**YDJC, Carbohydrate deacetylase, Sus scrofa [A0A4X1V0J3]**

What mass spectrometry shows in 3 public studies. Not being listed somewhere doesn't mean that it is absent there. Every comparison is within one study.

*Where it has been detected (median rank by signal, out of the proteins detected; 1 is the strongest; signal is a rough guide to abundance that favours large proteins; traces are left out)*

* pancreas: #3800 of 6900 (1 study)
* liver: #3800 of 5600 (1 study)
* pancreatic ductal organoids: #5100 of 8300 (1 study)